**Kdo2-Lipid A stimulation for 12 hours versus untreated mouse RAW 264.7 macrophages: fatty acids and eicosanoids**

RAW 264.7 mouse macrophages were treated for 12 hours with Kdo2-Lipid A, a defined lipopolysaccharide component that signals through TLR4, and compared with untreated cells of the same age. Inflammatory activation of macrophages induces cyclooxygenase-2, which turns arachidonic acid into prostaglandins.

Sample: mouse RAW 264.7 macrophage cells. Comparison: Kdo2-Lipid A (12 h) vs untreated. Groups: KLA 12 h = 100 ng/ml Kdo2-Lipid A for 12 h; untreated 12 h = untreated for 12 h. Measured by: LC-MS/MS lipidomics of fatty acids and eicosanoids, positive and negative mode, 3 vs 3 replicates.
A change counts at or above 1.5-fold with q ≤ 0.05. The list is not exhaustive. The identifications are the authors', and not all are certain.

Of 37 compounds compared, 3 were higher and none lower in “KLA 12 h” than in “untreated 12 h”.

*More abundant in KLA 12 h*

| metabolite | factor | same direction in |
| --- | --- | --- |
| 15-deoxy-PGD2 | 73-fold | 3/3 |
| 15-deoxy-PGJ2 | 70-fold | 3/3 |
| 11-HETE | 14-fold | 3/3 |

15-Deoxy-PGD2 and 15-deoxy-PGJ2 increase strongly, together with 11-HETE. The first two are dehydration products of PGD2, and 11-HETE is a cyclooxygenase by-product, so all three trace back to cyclooxygenase activity.